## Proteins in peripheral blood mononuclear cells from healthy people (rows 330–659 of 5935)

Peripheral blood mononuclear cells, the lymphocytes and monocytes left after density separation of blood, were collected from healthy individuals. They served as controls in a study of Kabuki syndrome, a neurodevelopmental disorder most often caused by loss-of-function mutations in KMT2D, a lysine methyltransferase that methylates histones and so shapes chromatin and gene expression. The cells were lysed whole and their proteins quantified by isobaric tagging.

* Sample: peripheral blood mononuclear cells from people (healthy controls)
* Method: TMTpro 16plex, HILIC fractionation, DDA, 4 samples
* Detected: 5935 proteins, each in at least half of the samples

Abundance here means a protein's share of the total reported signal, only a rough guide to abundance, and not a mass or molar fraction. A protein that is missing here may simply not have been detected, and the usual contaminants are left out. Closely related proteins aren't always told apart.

| rank | gene name | description | amount (%) |
| --- | --- | --- | --- |
| 330 | IFI16 | Gamma-interferon-inducible protein 16 | 0.058 |
| 331 | SMARCC2 | SWI/SNF complex subunit SMARCC2 | 0.058 |
| 332 | DBNL | Drebrin-like protein | 0.058 |
| 333 | HMGA1 | High mobility group protein HMG-I/HMG-Y | 0.058 |
| 334 | SF3B2 | Splicing factor 3B subunit 2 | 0.058 |
| 335 | EIF3C/EIF3CL | Eukaryotic translation initiation factor 3 subunit C | 0.058 |
| 336 | VARS1 | Valine--tRNA ligase | 0.058 |
| 337 | MAPRE2 | Microtubule-associated protein RP/EB family member 2 | 0.057 |
| 338 | PLCG2 | 1-phosphatidylinositol 4,5-bisphosphate phosphodiesterase gamma-2 | 0.057 |
| 339 | HCFC1 | Host cell factor 1 | 0.057 |
| 340 | HUWE1 | E3 ubiquitin-protein ligase HUWE1 | 0.057 |
| 341 | RAB14 | Ras-related protein Rab-14 | 0.057 |
| 342 | HBB | Hemoglobin subunit beta | 0.057 |
| 343 | HNRNPD | Heterogeneous nuclear ribonucleoprotein D0 | 0.057 |
| 344 | YWHAH | 14-3-3 protein eta | 0.057 |
| 345 | PGM1 | Phosphoglucomutase-1 | 0.057 |
| 346 | MDH1 | Malate dehydrogenase, cytoplasmic | 0.057 |
| 347 | EIF2S2 | Eukaryotic translation initiation factor 2 subunit 2 | 0.057 |
| 348 | MAP4 | Microtubule-associated protein 4 | 0.057 |
| 349 | PSMC2 | 26S proteasome regulatory subunit 7 | 0.057 |
| 350 | PYGB | Glycogen phosphorylase, brain form | 0.057 |
| 351 | PRKCSH | Glucosidase 2 subunit beta | 0.056 |
| 352 | EIF3J | Eukaryotic translation initiation factor 3 subunit J | 0.056 |
| 353 | NPEPPS | Puromycin-sensitive aminopeptidase | 0.056 |
| 354 | PSMD2 | 26S proteasome non-ATPase regulatory subunit 2 | 0.056 |
| 355 | PADI4 | Protein-arginine deiminase type-4 | 0.056 |
| 356 | RALY | RNA-binding protein Raly | 0.055 |
| 357 | ALB | Albumin | 0.055 |
| 358 | DHX15 | ATP-dependent RNA helicase DHX15 | 0.055 |
| 359 | RPLP2 | Large ribosomal subunit protein P2 | 0.055 |
| 360 | HMGB2 | High mobility group protein B2 | 0.055 |
| 361 | LMNA | Prelamin-A/C | 0.055 |
| 362 | SYK | Tyrosine-protein kinase SYK | 0.055 |
| 363 | SYNE1 | Nesprin-1 | 0.055 |
| 364 | MTA2 | Metastasis-associated protein MTA2 | 0.055 |
| 365 | CCT6A | T-complex protein 1 subunit zeta | 0.055 |
| 366 | USO1 | General vesicular transport factor p115 | 0.055 |
| 367 | FAM120A | Constitutive coactivator of PPAR-gamma-like protein 1 | 0.055 |
| 368 | SACM1L | Phosphatidylinositol-3-phosphatase SAC1 | 0.055 |
| 369 | CYB5R3 | NADH-cytochrome b5 reductase 3 | 0.054 |
| 370 | EIF3B | Eukaryotic translation initiation factor 3 subunit B | 0.054 |
| 371 | SRRT | Serrate RNA effector molecule homolog | 0.054 |
| 372 | CAPZA1 | F-actin-capping protein subunit alpha-1 | 0.054 |
| 373 | HNRNPH1 | Heterogeneous nuclear ribonucleoprotein H | 0.054 |
| 374 | NPM1 | Nucleophosmin | 0.054 |
| 375 | DCTN1 | Dynactin subunit 1 | 0.054 |
| 376 | RAP1B/RAP1BL | Ras-related protein Rap-1b | 0.054 |
| 377 | ADH5 | Alcohol dehydrogenase class-3 | 0.054 |
| 378 | AARS1 | Alanine--tRNA ligase, cytoplasmic | 0.053 |
| 379 | DDX17 | Probable ATP-dependent RNA helicase DDX17 | 0.053 |
| 380 | EVL | Ena/VASP-like protein | 0.053 |
| 381 | CCT4 | T-complex protein 1 subunit delta | 0.053 |
| 382 | EIF5B | Eukaryotic translation initiation factor 5B | 0.053 |
| 383 | PLIN3 | Perilipin-3 | 0.053 |
| 384 | TOR1AIP1 | Torsin-1A-interacting protein 1 | 0.053 |
| 385 | UTRN | Utrophin | 0.053 |
| 386 | PRPF40A | Pre-mRNA-processing factor 40 homolog A | 0.053 |
| 387 | CLINT1 | Clathrin interactor 1 | 0.053 |
| 388 | OGDH | 2-oxoglutarate dehydrogenase complex component E1 | 0.053 |
| 389 | ROCK2 | Rho-associated protein kinase 2 | 0.052 |
| 390 | NUDC | Nuclear migration protein nudC | 0.052 |
| 391 | PSMA6 | Proteasome subunit alpha type-6 | 0.052 |
| 392 | FNBP1 | Formin-binding protein 1 | 0.052 |
| 393 | CCT2 | T-complex protein 1 subunit beta | 0.052 |
| 394 | PARK7 | Parkinson disease protein 7 | 0.052 |
| 395 | NUP93 | Nuclear pore complex protein Nup93 | 0.052 |
| 396 | ACADVL | Very long-chain specific acyl-CoA dehydrogenase, mitochondrial | 0.052 |
| 397 | SRP68 | Signal recognition particle subunit SRP68 | 0.052 |
| 398 | PPP2R1A | Serine/threonine-protein phosphatase 2A 65 kDa regulatory subunit A alpha isoform | 0.052 |
| 399 | LRBA | Lipopolysaccharide-responsive and beige-like anchor protein | 0.051 |
| 400 | DDX3X | ATP-dependent RNA helicase DDX3X | 0.051 |
| 401 | PABPC1 | Polyadenylate-binding protein | 0.051 |
| 402 | GPD2 | Glycerol-3-phosphate dehydrogenase, mitochondrial | 0.051 |
| 403 | RACK1 | Small ribosomal subunit protein RACK1 | 0.051 |
| 404 | PRPF19 | Pre-mRNA-processing factor 19 | 0.051 |
| 405 | CNOT1 | CCR4-NOT transcription complex subunit 1 | 0.051 |
| 406 | APEX1 | DNA repair nuclease/redox regulator APEX1 | 0.051 |
| 407 | ACAA2 | 3-ketoacyl-CoA thiolase, mitochondrial | 0.051 |
| 408 | SUN2 | SUN domain-containing protein 2 | 0.051 |
| 409 | NHERF1 | Na(+)/H(+) exchange regulatory cofactor NHE-RF1 | 0.051 |
| 410 | LRP1 | Prolow-density lipoprotein receptor-related protein 1 | 0.05 |
| 411 | SEPTIN2 | Septin-2 | 0.05 |
| 412 | SEPTIN6 | Septin-6 | 0.05 |
| 413 | PFKL | ATP-dependent 6-phosphofructokinase, liver type | 0.05 |
| 414 | PPP1CA | Serine/threonine-protein phosphatase PP1-alpha catalytic subunit | 0.05 |
| 415 | EEF1D | Elongation factor 1-delta | 0.05 |
| 416 | UQCRB | Cytochrome b-c1 complex subunit 7 | 0.05 |
| 417 | DECR1 | 2,4-dienoyl-CoA reductase [(3E)-enoyl-CoA-producing], mitochondrial | 0.05 |
| 418 | PECAM1 | Platelet endothelial cell adhesion molecule | 0.05 |
| 419 | NCKAP1L | Nck-associated protein 1-like | 0.05 |
| 420 | ITGA6 | Integrin alpha-6 | 0.05 |
| 421 | ARHGAP25 | Rho GTPase-activating protein 25 | 0.05 |
| 422 | BASP1 | Brain acid soluble protein 1 | 0.05 |
| 423 | ARF1/ARF3 | ADP-ribosylation factor 1 | 0.05 |
| 424 | SUB1 | Activated RNA polymerase II transcriptional coactivator p15 | 0.049 |
| 425 | OPA1 | Dynamin-like GTPase OPA1, mitochondrial | 0.049 |
| 426 | ARCN1 | Coatomer subunit delta | 0.049 |
| 427 | HADHB | Trifunctional enzyme subunit beta, mitochondrial | 0.049 |
| 428 | DPYSL2 | Dihydropyrimidinase-related protein 2 | 0.049 |
| 429 | PSMA1 | Proteasome subunit alpha type-1 | 0.049 |
| 430 | ZAP70 | Tyrosine-protein kinase ZAP-70 | 0.049 |
| 431 | RPL27A | Large ribosomal subunit protein uL15 | 0.049 |
| 432 | HNRNPA0 | Heterogeneous nuclear ribonucleoprotein A0 | 0.049 |
| 433 | RAB11A | Ras-related protein Rab-11A | 0.049 |
| 434 | HTATSF1 | 17S U2 SnRNP complex component HTATSF1 | 0.048 |
| 435 | RAB8A | Ras-related protein Rab-8A | 0.048 |
| 436 | CHD4 | Chromodomain-helicase-DNA-binding protein 4 | 0.048 |
| 437 | HSD17B4 | Peroxisomal multifunctional enzyme type 2 | 0.048 |
| 438 | POLR2A | DNA-directed RNA polymerase II subunit RPB1 | 0.048 |
| 439 | HNRNPUL1 | Heterogeneous nuclear ribonucleoprotein U-like protein 1 | 0.048 |
| 440 | SRRM2 | Serine/arginine repetitive matrix protein 2 | 0.048 |
| 441 | TAF15 | TATA-binding protein-associated factor 2N | 0.048 |
| 442 | IARS1 | Isoleucine--tRNA ligase, cytoplasmic | 0.048 |
| 443 | ALDH9A1 | 4-trimethylaminobutyraldehyde dehydrogenase | 0.048 |
| 444 | HNRNPR | Heterogeneous nuclear ribonucleoprotein R | 0.048 |
| 445 | DPP3 | Dipeptidyl peptidase 3 | 0.048 |
| 446 | UBA6 | Ubiquitin-like modifier-activating enzyme 6 | 0.048 |
| 447 | KPNB1 | Importin subunit beta-1 | 0.048 |
| 448 | NAA15 | N-alpha-acetyltransferase 15, NatA auxiliary subunit | 0.048 |
| 449 | RPS19 | Small ribosomal subunit protein eS19 | 0.048 |
| 450 | PSMD3 | 26S proteasome non-ATPase regulatory subunit 3 | 0.048 |
| 451 | HNRNPDL | Heterogeneous nuclear ribonucleoprotein D-like | 0.048 |
| 452 | GSR | Glutathione reductase, mitochondrial | 0.048 |
| 453 | RAB10 | Ras-related protein Rab-10 | 0.048 |
| 454 | KIF5B | Kinesin-1 heavy chain | 0.047 |
| 455 | UGP2 | UTP--glucose-1-phosphate uridylyltransferase | 0.047 |
| 456 | SH3BGRL3 | SH3 domain-binding glutamic acid-rich-like protein 3 | 0.047 |
| 457 | SOD2 | Superoxide dismutase [Mn], mitochondrial | 0.047 |
| 458 | VDAC2 | Non-selective voltage-gated ion channel VDAC2 | 0.047 |
| 459 | PRRC2C | Protein PRRC2C | 0.047 |
| 460 | BLVRA | Biliverdin reductase A | 0.047 |
| 461 | CCT7 | T-complex protein 1 subunit eta | 0.047 |
| 462 | SLK | STE20-like serine/threonine-protein kinase | 0.047 |
| 463 | TXN | Thioredoxin | 0.047 |
| 464 | RARS1 | Arginine--tRNA ligase, cytoplasmic | 0.047 |
| 465 | RPL13 | Large ribosomal subunit protein eL13 | 0.047 |
| 466 | LTBP1 | Latent-transforming growth factor beta-binding protein 1 | 0.047 |
| 467 | EPB41 | Protein 4.1 | 0.047 |
| 468 | ITGB1 | Integrin beta-1 | 0.047 |
| 469 | ANXA3 | Annexin A3 | 0.047 |
| 470 | SLTM | SAFB-like transcription modulator | 0.047 |
| 471 | CD74 | HLA class II histocompatibility antigen gamma chain | 0.047 |
| 472 | ADAR | Double-stranded RNA-specific adenosine deaminase | 0.047 |
| 473 | CS | Citrate synthase, mitochondrial | 0.046 |
| 474 | RPL23A | Large ribosomal subunit protein uL23 | 0.046 |
| 475 | KCTD12 | BTB/POZ domain-containing protein KCTD12 | 0.046 |
| 476 | RPL4 | Large ribosomal subunit protein uL4 | 0.046 |
| 477 | DYSF | Dysferlin | 0.046 |
| 478 | MYOF | Myoferlin | 0.046 |
| 479 | APEH | Acylamino-acid-releasing enzyme | 0.046 |
| 480 | ARHGEF2 | Rho guanine nucleotide exchange factor 2 | 0.046 |
| 481 | ITGAX | Integrin alpha-X | 0.046 |
| 482 | YBX1 | Y-box-binding protein 1 | 0.046 |
| 483 | DLST | Dihydrolipoyllysine-residue succinyltransferase component of 2-oxoglutarate dehydrogenase complex, mitochondrial | 0.046 |
| 484 | ETFA | Electron transfer flavoprotein subunit alpha, mitochondrial | 0.046 |
| 485 | ACADM | Medium-chain specific acyl-CoA dehydrogenase, mitochondrial | 0.046 |
| 486 | NAP1L4 | Nucleosome assembly protein 1-like 4 | 0.046 |
| 487 | NOP58 | Nucleolar protein 58 | 0.046 |
| 488 | KLC1 | Kinesin light chain 1 | 0.046 |
| 489 | ARHGAP30 | Rho GTPase-activating protein 30 | 0.046 |
| 490 | PDLIM1 | PDZ and LIM domain protein 1 | 0.046 |
| 491 | CDC5L | Cell division cycle 5-like protein | 0.046 |
| 492 | HSPE1 | 10 kDa heat shock protein, mitochondrial | 0.046 |
| 493 | STRAP | Serine-threonine kinase receptor-associated protein | 0.045 |
| 494 | LARS1 | Leucine--tRNA ligase, cytoplasmic | 0.045 |
| 495 | RPS16 | Small ribosomal subunit protein uS9 | 0.045 |
| 496 | VAV1 | Proto-oncogene vav | 0.045 |
| 497 | HDLBP | Vigilin | 0.045 |
| 498 | PSME2 | Proteasome activator complex subunit 2 | 0.045 |
| 499 | HPRT1 | Hypoxanthine-guanine phosphoribosyltransferase | 0.045 |
| 500 | RNPEP | Aminopeptidase B | 0.045 |
| 501 | EPS15L1 | Epidermal growth factor receptor substrate 15-like 1 | 0.045 |
| 502 | RPS3A | Small ribosomal subunit protein eS1 | 0.045 |
| 503 | USP9X | Ubiquitin carboxyl-terminal hydrolase 9X | 0.045 |
| 504 | SRSF6 | Serine/arginine-rich splicing factor 6 | 0.045 |
| 505 | ECHS1 | Enoyl-CoA hydratase, mitochondrial | 0.044 |
| 506 | CD2AP | CD2-associated protein | 0.044 |
| 507 | RASAL3 | RAS protein activator like-3 | 0.044 |
| 508 | MYL6 | Myosin light polypeptide 6 | 0.044 |
| 509 | UQCRC2 | Cytochrome b-c1 complex subunit 2, mitochondrial | 0.044 |
| 510 | XRN2 | 5'-3' exoribonuclease 2 | 0.044 |
| 511 | HLA-DRB1 | HLA class II histocompatibility antigen, DRB1 beta chain | 0.044 |
| 512 | PRKACA | cAMP-dependent protein kinase catalytic subunit alpha | 0.044 |
| 513 | TMPO | Lamina-associated polypeptide 2, isoform alpha | 0.044 |
| 514 | ADD1 | Alpha-adducin | 0.044 |
| 515 | SART3 | Spliceosome associated factor 3, U4/U6 recycling protein | 0.044 |
| 516 | PFN1 | Profilin-1 | 0.044 |
| 517 | FASN | Fatty acid synthase | 0.044 |
| 518 | RTCB | RNA-splicing ligase RtcB homolog | 0.044 |
| 519 | HEXB | Beta-hexosaminidase subunit beta | 0.044 |
| 520 | MLEC | Malectin | 0.044 |
| 521 | CLTA | Clathrin light chain A | 0.044 |
| 522 | TYMP | Thymidine phosphorylase | 0.044 |
| 523 | CSTB | Cystatin-B | 0.044 |
| 524 | NUP214 | Nuclear pore complex protein Nup214 | 0.043 |
| 525 | USP24 | Ubiquitin carboxyl-terminal hydrolase 24 | 0.043 |
| 526 | DEK | Protein DEK | 0.043 |
| 527 | VDAC3 | Non-selective voltage-gated ion channel VDAC3 | 0.043 |
| 528 | ATP5F1C | ATP synthase F(1) complex subunit gamma, mitochondrial | 0.043 |
| 529 | STAT1 | Signal transducer and activator of transcription 1-alpha/beta | 0.043 |
| 530 | PRF1 | Perforin-1 | 0.043 |
| 531 | NAMPT | Nicotinamide phosphoribosyltransferase | 0.043 |
| 532 | STAT3 | Signal transducer and activator of transcription 3 | 0.043 |
| 533 | MYO9B | Unconventional myosin-IXb | 0.043 |
| 534 | ASAH1 | Acid ceramidase | 0.043 |
| 535 | COPG1 | Coatomer subunit gamma-1 | 0.043 |
| 536 | STXBP2 | Syntaxin-binding protein 2 | 0.043 |
| 537 | PAFAH1B1 | Platelet-activating factor acetylhydrolase IB subunit beta | 0.043 |
| 538 | RPS13 | Small ribosomal subunit protein uS15 | 0.043 |
| 539 | SERPINB10 | Serpin B10 | 0.043 |
| 540 | TMX1 | Thioredoxin-related transmembrane protein 1 | 0.043 |
| 541 | RBM14 | RNA-binding protein 14 | 0.043 |
| 542 | ALYREF | THO complex subunit 4 | 0.043 |
| 543 | NUP205 | Nuclear pore complex protein Nup205 | 0.043 |
| 544 | NSUN2 | RNA cytosine C(5)-methyltransferase NSUN2 | 0.043 |
| 545 | UPF1 | Regulator of nonsense transcripts 1 | 0.042 |
| 546 | HNRNPH3 | Heterogeneous nuclear ribonucleoprotein H3 | 0.042 |
| 547 | GOT2 | Aspartate aminotransferase, mitochondrial | 0.042 |
| 548 | AIFM1 | Apoptosis-inducing factor 1, mitochondrial | 0.042 |
| 549 | SWAP70 | Switch-associated protein 70 | 0.042 |
| 550 | RPL11 | Large ribosomal subunit protein uL5 | 0.042 |
| 551 | DDX39B | Spliceosome RNA helicase DDX39B | 0.042 |
| 552 | H1-10 | Histone H1.10 | 0.042 |
| 553 | CSK | Tyrosine-protein kinase CSK | 0.042 |
| 554 | TCP1 | T-complex protein 1 subunit alpha | 0.042 |
| 555 | CHMP4B | Charged multivesicular body protein 4b | 0.042 |
| 556 | DYNC1LI1 | Cytoplasmic dynein 1 light intermediate chain 1 | 0.042 |
| 557 | FKBP15 | FK506-binding protein 15 | 0.042 |
| 558 | FUBP1 | Far upstream element-binding protein 1 | 0.042 |
| 559 | CAPG | Macrophage-capping protein | 0.042 |
| 560 | PCNP | PEST proteolytic signal-containing nuclear protein | 0.042 |
| 561 | DDX21 | Nucleolar RNA helicase 2 | 0.042 |
| 562 | CYBB | NADPH oxidase 2 | 0.041 |
| 563 | TPD52L2 | Tumor protein D54 | 0.041 |
| 564 | YWHAG | 14-3-3 protein gamma | 0.041 |
| 565 | PDAP1 | 28 kDa heat- and acid-stable phosphoprotein | 0.041 |
| 566 | SEPTIN11 | Septin-11 | 0.041 |
| 567 | ANPEP | Aminopeptidase N | 0.041 |
| 568 | DNAJC13 | DnaJ homolog subfamily C member 13 | 0.041 |
| 569 | NSFL1C | NSFL1 cofactor p47 | 0.041 |
| 570 | RPL9 | Large ribosomal subunit protein uL6 | 0.041 |
| 571 | DLD | Dihydrolipoyl dehydrogenase, mitochondrial | 0.041 |
| 572 | WDR44 | WD repeat-containing protein 44 | 0.041 |
| 573 | EIF5A/EIF5AL1 | Eukaryotic translation initiation factor 5A-1 | 0.041 |
| 574 | PUF60 | Poly(U)-binding-splicing factor PUF60 | 0.041 |
| 575 | VASP | Vasodilator-stimulated phosphoprotein | 0.041 |
| 576 | APMAP | Adipocyte plasma membrane-associated protein | 0.041 |
| 577 | FKBP5 | Peptidyl-prolyl cis-trans isomerase FKBP5 | 0.041 |
| 578 | UBA2 | SUMO-activating enzyme subunit 2 | 0.041 |
| 579 | FKBP4 | Peptidyl-prolyl cis-trans isomerase FKBP4 | 0.041 |
| 580 | RPL17 | Large ribosomal subunit protein uL22 | 0.041 |
| 581 | NARS1 | Asparagine--tRNA ligase, cytoplasmic | 0.041 |
| 582 | ADSS2 | Adenylosuccinate synthetase isozyme 2 | 0.041 |
| 583 | PRKCD | Protein kinase C delta type | 0.041 |
| 584 | LDHB | L-lactate dehydrogenase B chain | 0.041 |
| 585 | RPS2 | Small ribosomal subunit protein uS5 | 0.041 |
| 586 | SRSF3 | Serine/arginine-rich splicing factor 3 | 0.04 |
| 587 | API5 | Apoptosis inhibitor 5 | 0.04 |
| 588 | NAPA | Alpha-soluble NSF attachment protein | 0.04 |
| 589 | TAP2 | Antigen peptide transporter 2 | 0.04 |
| 590 | LBR | Delta(14)-sterol reductase LBR | 0.04 |
| 591 | GOLGB1 | Golgin subfamily B member 1 | 0.04 |
| 592 | ATP2A2 | Sarcoplasmic/endoplasmic reticulum calcium ATPase 2 | 0.04 |
| 593 | SDHB | Succinate dehydrogenase [ubiquinone] iron-sulfur subunit, mitochondrial | 0.04 |
| 594 | TSN | Translin | 0.04 |
| 595 | ACAT1 | Acetyl-CoA acetyltransferase, mitochondrial | 0.04 |
| 596 | ELAVL1 | ELAV-like protein 1 | 0.04 |
| 597 | SNRNP70 | U1 small nuclear ribonucleoprotein 70 kDa | 0.04 |
| 598 | NUCKS1 | Nuclear ubiquitous casein and cyclin-dependent kinase substrate 1 | 0.04 |
| 599 | SOD1 | Superoxide dismutase [Cu-Zn] | 0.04 |
| 600 | AK2 | Adenylate kinase 2, mitochondrial | 0.04 |
| 601 | PSMA3 | Proteasome subunit alpha type-3 | 0.039 |
| 602 | PSMA7 | Proteasome subunit alpha type-7 | 0.039 |
| 603 | CUL4B | Cullin-4B | 0.039 |
| 604 | RPL26 | Large ribosomal subunit protein uL24 | 0.039 |
| 605 | DEF6 | Differentially expressed in FDCP 6 homolog | 0.039 |
| 606 | CAVIN2 | Caveolae-associated protein 2 | 0.039 |
| 607 | PRKAR1A | cAMP-dependent protein kinase type I-alpha regulatory subunit | 0.039 |
| 608 | RCC2 | Protein RCC2 | 0.039 |
| 609 | IMPDH2 | Inosine-5'-monophosphate dehydrogenase 2 | 0.039 |
| 610 | ATAD3A | ATPase family AAA domain-containing protein 3A | 0.039 |
| 611 | RPL12 | Large ribosomal subunit protein uL11 | 0.039 |
| 612 | DNAJB11 | DnaJ homolog subfamily B member 11 | 0.039 |
| 613 | PRDX2 | Peroxiredoxin-2 | 0.039 |
| 614 | AP3B1 | AP-3 complex subunit beta-1 | 0.039 |
| 615 | UNC13D | Protein unc-13 homolog D | 0.039 |
| 616 | ABHD10 | Palmitoyl-protein thioesterase ABHD10, mitochondrial | 0.039 |
| 617 | TAOK3 | Serine/threonine-protein kinase TAO3 | 0.039 |
| 618 | ABCF1 | ATP-binding cassette sub-family F member 1 | 0.039 |
| 619 | ETFB | Electron transfer flavoprotein subunit beta | 0.039 |
| 620 | IDH2 | Isocitrate dehydrogenase [NADP], mitochondrial | 0.039 |
| 621 | BAZ1B | Tyrosine-protein kinase BAZ1B | 0.039 |
| 622 | DDX1 | ATP-dependent RNA helicase DDX1 | 0.039 |
| 623 | ATM | Serine-protein kinase ATM | 0.038 |
| 624 | MAPRE1 | Microtubule-associated protein RP/EB family member 1 | 0.038 |
| 625 | SNX1 | Sorting nexin-1 | 0.038 |
| 626 | ARID1A | AT-rich interactive domain-containing protein 1A | 0.038 |
| 627 | ATP5PO | ATP synthase peripheral stalk subunit OSCP, mitochondrial | 0.038 |
| 628 | SRP72 | Signal recognition particle subunit SRP72 | 0.038 |
| 629 | RPL10A | Large ribosomal subunit protein uL1 | 0.038 |
| 630 | NDUFS1 | NADH-ubiquinone oxidoreductase 75 kDa subunit, mitochondrial | 0.038 |
| 631 | GNAS | Guanine nucleotide-binding protein G(s) subunit alpha isoforms short | 0.038 |
| 632 | RANGAP1 | Ran GTPase-activating protein 1 | 0.038 |
| 633 | IDH1 | Isocitrate dehydrogenase [NADP] cytoplasmic | 0.038 |
| 634 | PA2G4 | Proliferation-associated protein 2G4 | 0.038 |
| 635 | SLC25A24 | Mitochondrial adenyl nucleotide antiporter SLC25A24 | 0.038 |
| 636 | RUVBL2 | RuvB-like 2 | 0.038 |
| 637 | DNAJC8 | DnaJ homolog subfamily C member 8 | 0.038 |
| 638 | YLPM1 | YLP motif-containing protein 1 | 0.038 |
| 639 | CYFIP1 | Cytoplasmic FMR1-interacting protein 1 | 0.038 |
| 640 | PNN | Pinin | 0.038 |
| 641 | ZC3HAV1 | Zinc finger CCCH-type antiviral protein 1 | 0.038 |
| 642 | ITPR2 | Inositol 1,4,5-trisphosphate-gated calcium channel ITPR2 | 0.038 |
| 643 | DGKA | Diacylglycerol kinase alpha | 0.038 |
| 644 | FLOT2 | Flotillin-2 | 0.037 |
| 645 | GBP2 | Guanylate-binding protein 2 | 0.037 |
| 646 | IGF2R | Cation-independent mannose-6-phosphate receptor | 0.037 |
| 647 | LCP2 | Lymphocyte cytosolic protein 2 | 0.037 |
| 648 | FBL | rRNA 2'-O-methyltransferase fibrillarin | 0.037 |
| 649 | NBEAL2 | Neurobeachin-like protein 2 | 0.037 |
| 650 | EPS15 | Epidermal growth factor receptor substrate 15 | 0.037 |
| 651 | AIMP1 | Aminoacyl tRNA synthase complex-interacting multifunctional protein 1 | 0.037 |
| 652 | HNRNPL | Heterogeneous nuclear ribonucleoprotein L | 0.037 |
| 653 | RPL5 | Large ribosomal subunit protein uL18 | 0.037 |
| 654 | PRPF6 | Pre-mRNA-processing factor 6 | 0.037 |
| 655 | COX5A | Cytochrome c oxidase subunit 5A, mitochondrial | 0.037 |
| 656 | ANXA7 | Annexin A7 | 0.037 |
| 657 | U2AF2 | Splicing factor U2AF 65 kDa subunit | 0.037 |
| 658 | NUP50 | Nuclear pore complex protein Nup50 | 0.037 |
| 659 | DARS1 | Aspartate--tRNA ligase, cytoplasmic | 0.037 |